== Crtc2 (CREB-regulated transcription coactivator 2) in Mus musculus ==

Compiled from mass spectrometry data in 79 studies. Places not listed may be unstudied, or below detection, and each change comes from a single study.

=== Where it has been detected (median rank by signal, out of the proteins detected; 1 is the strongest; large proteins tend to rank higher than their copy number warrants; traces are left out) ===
- induced regulatory T cells; #940 of 3800 (1 study)
- neural progenitor cells; #2300 of 6300 (1 study)
- marginal zone B cells; #2100 of 4900 (1 study)
- splenic marginal zone B cells; #2100 of 4900 (1 study)
- Hepa 1-6 cells; #2200 of 4500 (1 study)
- BMA3.1A7 cells; #2700 of 5500 (1 study)
- activated B cells; #3200 of 7800 (2 studies, 2700 to 3800)
- MutuDC cells; #2900 of 6400 (1 study)
- forearm bone; #2900 of 6400 (1 study)
- Th2 cells; #3300 of 7200 (1 study)
- spleen B cells; #3000 of 5900 (2 studies, 2800 to 3200)
- pancreatic cancer cells; #3300 of 7100 (1 study)
- mast cells; #3200 of 6600 (1 study)
- CD8+ T cells; #3400 of 7100 (5 studies, 2700 to 4400)
- retina; #3700 of 7700 (1 study)
- lung adenocarcinoma cells; #3100 of 5500 (1 study)
- pelvis; #3400 of 6100 (1 study)
- spermatocytes; #3600 of 7000 (1 study)
- glomerulus; #3500 of 6300 (1 study)
- RAW264.7 cells; #3300 of 5700 (2 studies, 3200 to 3400)
- blood progenitor cells; #4000 of 8300 (1 study)
- T cells; #3800 of 7400 (1 study)
- podocytes; #3800 of 7400 (1 study)
- Th17 cells; #3500 of 6000 (1 study)
- γδT17 cells; #3600 of 6100 (1 study)
- MIN6 cells; #4200 of 8300 (1 study)
- femur; #3700 of 6200 (1 study)
- immortalized bone marrow-derived macrophages; #3700 of 6300 (1 study)
- B cells; #3900 of 6800 (2 studies, 3800 to 4000)
- ML-1 cells; #4000 of 7000 (1 study)
- spleen; #4500 of 8300 (5 studies, 3800 to 4900)
- microglia; #4500 of 8000 (2 studies, 2900 to 6000)
- ovary; #4500 of 7900 (1 study)
- CD4+ T cells; #4300 of 7100 (4 studies, 3500 to 4800)
- peritoneal macrophages; #4200 of 6800 (1 study)
- glomeruli; #5000 of 9700 (1 study)
- hepatoma cells; #4800 of 8600 (1 study)
- liver sinusoidal endothelial cells; #4300 of 6500 (1 study)
- Neuro-2a cells; #4600 of 7200 (2 studies, 4500 to 4800)
- spermatogonia; #4700 of 7300 (1 study)
- splenic red pulp macrophages; #4400 of 6400 (1 study)
- lymph node T cells; #4600 of 7000 (1 study)
- bone marrow-derived macrophages; #4800 of 7200 (2 studies, 4200 to 5300)
- lung; #5400 of 9100 (3 studies, 2700 to 6400)
- liver; #5200 of 8300 (6 studies, 1700 to 6500)
- B16-F10 cells; #5000 of 7400 (1 study)
- testis; #5800 of 9600 (2 studies, 5600 to 6100)
- kidney; #5600 of 8700 (2 studies, 4300 to 6900)
- gonadal white adipocytes; #5300 of 7600 (1 study)

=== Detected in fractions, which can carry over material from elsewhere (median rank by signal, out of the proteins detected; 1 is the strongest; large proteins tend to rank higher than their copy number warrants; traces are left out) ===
- bone marrow neutrophils, neutrophil extracellular traps (Mus musculus with SFTS virus); #700 of 4200 (1 study)

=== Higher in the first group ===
- LPS + IL-4 stimulation vs naive, in primary B cells from mouse lymph nodes, activated in culture: 1.7x (n=3)
- LPS (24 h) vs untreated, in wild type cells, in immortalized adult-derived mouse microglial (IMG) cells: 1.9x (n=3)
- hepatocyte Tsc1 knockout with RagA GTP vs wild type, in livers of adult female mice after 24 h fasting: 1.4x (n=4)
- Neisseria OMVs (50 µg/mL, 24 h) vs PBS, in mouse macrophages in culture: 2.1x (n=3)
- CpG vs mock, in MutuDC dendritic cell line from mouse: 1.8x (n=3)
- 4 weeks vs 1 week of age, in spleen of C57BL/6J mice: 1.7x (n=10)

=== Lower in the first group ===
- activated vs naive, in primary B cells from mouse lymph nodes: 1.7x (n=3)
- LPS and IL-4 (24 h) vs naive, in CD19+ B cells sorted from lymph nodes of adult C57BL/6 mice: 1.7x (n=3)
- anti-IgM + anti-CD40 + IL-4 (40 h) vs naive, in B cells purified from lymph nodes of adult C57BL/6 mice: 1.6x (n=3)
- anti-IgM + IL-4 (40 h) vs naive, in B cells purified from lymph nodes of adult C57BL/6 mice: 1.6x (n=3)
- methyl beta-cyclodextrin (6 h) vs vehicle, in membrane fraction of bone marrow cells from INR leukemic mice cultured ex vivo: 1.6x (n=3)
- DSS colitis day 80 vs healthy, in decellularized extracellular matrix of colon from mice: 3.3x (n=5)
- wild-type C. rodentium-attached cells (6 dpi) vs uninfected, in EpCAM+ colonic epithelial cells sorted from distal colon of C57BL/6 mice: 2.3x (n=3)
- CRM12 C. rodentium-attached cells (6 dpi) vs uninfected, in EpCAM+ colonic epithelial cells sorted from distal colon of C57BL/6 mice: 2x (n=3)
- NMDA-induced chemical LTD vs untreated, in primary cortical neurons cultured from E16.5 C57BL/6 mouse embryos: 1.6x (n=4)
- Slc6a6 (TauT) knockout vs wild type, in Lin-negative leukemia stem cells sorted from spleens of leukemic mice: 2x (n=5)
- 24 h 2D culture of primary hepatocytes vs whole liver, in primary hepatocytes isolated from liver of adult male C57BL/6NTac mice and 2D-cultured vs liver of adult male C57BL/6NTac mice: 2.5x (n=8)

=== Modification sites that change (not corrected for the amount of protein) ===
- S434 phosphorylation (Q3U182): insulin (100 nM, 10 min) vs no insulin, in control cells, in mouse 3T3-L1 adipocytes differentiated in culture: 2.3x higher (n=6)
- S434 phosphorylation (Q3U182): insulin (100 nM, 10 min) vs no insulin, in dexamethasone-treated cells, in mouse 3T3-L1 adipocytes differentiated in culture: 2.8x higher (n=4)
- S434 phosphorylation (Q3U182): TNF vs untreated, both insulin-stimulated, in mouse 3T3-L1 adipocytes differentiated in culture: 1.5x lower (n=4)
- S434 phosphorylation (Q3U182): antimycin A vs untreated, both insulin-stimulated, in mouse 3T3-L1 adipocytes differentiated in culture: 1.7x lower (n=4)
- S434 phosphorylation (Q3U182): Fgfr2 lacking exon 18 overexpression vs GFP, in mouse NMuMG mammary epithelial cells stably expressing the indicated construct: 1.6x higher (n=4)
- S457 phosphorylation (Q3U182): insulin (100 nM, 10 min) vs no insulin, in control cells, in mouse 3T3-L1 adipocytes differentiated in culture: quantified only in control insulin (n=6)
- S457 phosphorylation (Q3U182): insulin (100 nM, 10 min) vs no insulin, in dexamethasone-treated cells, in mouse 3T3-L1 adipocytes differentiated in culture: quantified only in dex insulin (n=4)
- S457 phosphorylation (Q3U182): insulin (100 nM, 10 min) vs no insulin, in MPQ-treated cells, in mouse 3T3-L1 adipocytes differentiated in culture: quantified only in MPQ insulin (n=4)
- S457 phosphorylation (Q3U182): JAK2 V617F vs wild-type JAK2, both untreated, in mouse Ba/F3 pro-B cells expressing JAK2: 5.9x higher (n=4)
- S461 phosphorylation (Q3U182): 4OHT induction of cRAF-ErT2 (2 h) vs non-induced, both with DMSO, in Erk1-knockout, Erk2-null mouse embryonic stem cells expressing analogue-sensitive Erk2 Q103A and inducible cRAF-ErT2: 2.2x higher (n=3)
- S465 phosphorylation (Q3U182): insulin (100 nM, 10 min) vs no insulin, in chronic insulin-treated cells, in mouse 3T3-L1 adipocytes differentiated in culture: 4.1x higher (n=4)
- S466 phosphorylation (Q3U182): insulin (100 nM, 10 min) vs no insulin, in control cells, in mouse 3T3-L1 adipocytes differentiated in culture: 4.3x higher (n=6)
- S466 phosphorylation (Q3U182): insulin (100 nM, 10 min) vs no insulin, in chronic insulin-treated cells, in mouse 3T3-L1 adipocytes differentiated in culture: 3.4x higher (n=4)
- S490 phosphorylation (Q3U182): BCNU and auranofin (2 h) vs untreated, both stimulated with insulin, in 3T3-L1 adipocytes differentiated in culture from fibroblasts: 3.1x higher (n=4)
- S490 phosphorylation (Q3U182): insulin stimulation vs no insulin, both untreated, in 3T3-L1 adipocytes differentiated in culture from fibroblasts: quantified only in control insulin (n=4)
- S490 phosphorylation (Q3U182): JAK2 V617F vs wild-type JAK2, both untreated, in mouse Ba/F3 pro-B cells expressing JAK2: 3.6x higher (n=4)
- S493 phosphorylation (Q3U182): insulin (100 nM, 10 min) vs no insulin, in control cells, in mouse 3T3-L1 adipocytes differentiated in culture: 18x higher (n=6)
- S493 phosphorylation (Q3U182): insulin (100 nM, 10 min) vs no insulin, in TNF-treated cells, in mouse 3T3-L1 adipocytes differentiated in culture: 5.3x higher (n=4)
- S493 phosphorylation (Q3U182): insulin (100 nM, 10 min) vs no insulin, in MPQ-treated cells, in mouse 3T3-L1 adipocytes differentiated in culture: 14x higher (n=4)
- S493 phosphorylation (Q3U182): chronic insulin vs untreated, both insulin-stimulated, in mouse 3T3-L1 adipocytes differentiated in culture: 6.3x lower (n=4)
- S612 phosphorylation (Q3U182): dexamethasone vs untreated, both insulin-stimulated, in mouse 3T3-L1 adipocytes differentiated in culture: 4.1x higher (n=4)
- S612 phosphorylation (Q3U182): antimycin A vs untreated, both insulin-stimulated, in mouse 3T3-L1 adipocytes differentiated in culture: 9.2x higher (n=4)
- S612 phosphorylation (Q3U182): dexamethasone vs untreated, both unstimulated, in mouse 3T3-L1 adipocytes differentiated in culture: 4.2x higher (n=4)
- S612 phosphorylation (Q3U182): antimycin A vs untreated, both unstimulated, in mouse 3T3-L1 adipocytes differentiated in culture: 8.6x higher (n=4)
- S612 phosphorylation (Q3U182): MEK inhibitor vs DMSO, in mouse Ba/F3 pro-B cells expressing JAK2 V617F: quantified only in DMSO (n=4)
- S612 phosphorylation (Q3U182): 24 h of epiblast-like cell induction vs untreated, in mouse embryonic stem cells (E14TG2a) differentiated towards epiblast-like cells: 10x lower (n=4)
- S612 phosphorylation (Q3U182): 32 °C vs 37 °C, both in 350 mOsm/l medium, in quiescent primary lung fibroblasts from mice, grown to confluence in culture: 1.7x higher (n=2)
- S622 phosphorylation (Q3U182): insulin (100 nM, 10 min) vs no insulin, in MPQ-treated cells, in mouse 3T3-L1 adipocytes differentiated in culture: 3.8x higher (n=4)
- S623 phosphorylation (Q3U182): insulin (100 nM, 10 min) vs no insulin, in dexamethasone-treated cells, in mouse 3T3-L1 adipocytes differentiated in culture: 2.9x higher (n=4)
- S623 phosphorylation (Q3U182): insulin (100 nM, 10 min) vs no insulin, in TNF-treated cells, in mouse 3T3-L1 adipocytes differentiated in culture: 1.8x higher (n=4)
- S623 phosphorylation (Q3U182): Fgfr2 lacking exon 18 overexpression vs GFP, in mouse NMuMG mammary epithelial cells stably expressing the indicated construct: 1.7x higher (n=4)
- S70 phosphorylation (Q3U182): chronic insulin vs untreated, both insulin-stimulated, in mouse 3T3-L1 adipocytes differentiated in culture: 1.7x higher (n=4)
- S70 phosphorylation (Q3U182): dexamethasone vs untreated, both insulin-stimulated, in mouse 3T3-L1 adipocytes differentiated in culture: 1.6x higher (n=4)
- S70 phosphorylation (Q3U182): 4OHT induction of cRAF-ErT2 (2 h) vs non-induced, both with DMSO, in Erk1-knockout, Erk2-null mouse embryonic stem cells expressing analogue-sensitive Erk2 Q103A and inducible cRAF-ErT2: 1.4x higher (n=3)
- S86 phosphorylation (Q3U182): JAK2 V617F vs wild-type JAK2, both untreated, in mouse Ba/F3 pro-B cells expressing JAK2: 3.2x higher (n=4)
- S86 phosphorylation (Q3U182): EPO vs untreated, wild-type JAK2, in mouse Ba/F3 pro-B cells expressing JAK2: 2.8x higher (n=4)
- S86 phosphorylation (Q3U182): 4OHT induction of cRAF-ErT2 (2 h) vs non-induced, both with DMSO, in Erk1-knockout, Erk2-null mouse embryonic stem cells expressing analogue-sensitive Erk2 Q103A and inducible cRAF-ErT2: 1.3x higher (n=3)
- S90 phosphorylation (Q3U182): JAK2 V617F vs wild-type JAK2, both untreated, in mouse Ba/F3 pro-B cells expressing JAK2: quantified only in V617F untreated (n=4)
- S90 phosphorylation (Q3U182): EPO vs untreated, wild-type JAK2, in mouse Ba/F3 pro-B cells expressing JAK2: quantified only in WT EPO (n=4)
- S90 phosphorylation (Q3U182): 4OHT induction of cRAF-ErT2 (2 h) vs non-induced, both with DMSO, in Erk1-knockout, Erk2-null mouse embryonic stem cells expressing analogue-sensitive Erk2 Q103A and inducible cRAF-ErT2: 1.4x higher (n=3)
- T459 phosphorylation (Q3U182): 4OHT induction of cRAF-ErT2 (2 h) vs non-induced, both with DMSO, in Erk1-knockout, Erk2-null mouse embryonic stem cells expressing analogue-sensitive Erk2 Q103A and inducible cRAF-ErT2: 2x higher (n=3)
- T468 phosphorylation (Q3U182): insulin (100 nM, 10 min) vs no insulin, in control cells, in mouse 3T3-L1 adipocytes differentiated in culture: 15x higher (n=6)
- T498 phosphorylation (Q3U182): insulin (100 nM, 10 min) vs no insulin, in antimycin A-treated cells, in mouse 3T3-L1 adipocytes differentiated in culture: 10x higher (n=4)
- T502 phosphorylation (Q3U182): BCNU and auranofin (2 h) vs untreated, both stimulated with insulin, in 3T3-L1 adipocytes differentiated in culture from fibroblasts: 3.1x higher (n=4)
- T502 phosphorylation (Q3U182): insulin stimulation vs no insulin, both untreated, in 3T3-L1 adipocytes differentiated in culture from fibroblasts: quantified only in control insulin (n=4)
- T502 phosphorylation (Q3U182): insulin (100 nM, 10 min) vs no insulin, in control cells, in mouse 3T3-L1 adipocytes differentiated in culture: 10x higher (n=6)
- T502 phosphorylation (Q3U182): insulin (100 nM, 10 min) vs no insulin, in dexamethasone-treated cells, in mouse 3T3-L1 adipocytes differentiated in culture: 41x higher (n=4)
- T502 phosphorylation (Q3U182): insulin (100 nM, 10 min) vs no insulin, in MPQ-treated cells, in mouse 3T3-L1 adipocytes differentiated in culture: 13x higher (n=4)
- T502 phosphorylation (Q3U182): chronic insulin vs untreated, both insulin-stimulated, in mouse 3T3-L1 adipocytes differentiated in culture: 4.6x lower (n=4)
- T502 phosphorylation (Q3U182): antimycin A vs untreated, both insulin-stimulated, in mouse 3T3-L1 adipocytes differentiated in culture: 2.2x lower (n=4)
- T502 phosphorylation (Q3U182): JAK2 V617F vs wild-type JAK2, both untreated, in mouse Ba/F3 pro-B cells expressing JAK2: 3.6x higher (n=4)
- T619 phosphorylation (Q3U182): insulin (100 nM, 10 min) vs no insulin, in control cells, in mouse 3T3-L1 adipocytes differentiated in culture: 2.4x higher (n=6)
- T619 phosphorylation (Q3U182): insulin (100 nM, 10 min) vs no insulin, in MPQ-treated cells, in mouse 3T3-L1 adipocytes differentiated in culture: 2.6x higher (n=4)
- T619 phosphorylation (Q3U182): dexamethasone vs untreated, both unstimulated, in mouse 3T3-L1 adipocytes differentiated in culture: 1.9x higher (n=4)
- Y188 phosphorylation (Q3U182): chronic insulin vs untreated, both insulin-stimulated, in mouse 3T3-L1 adipocytes differentiated in culture: 1.6x higher (n=4)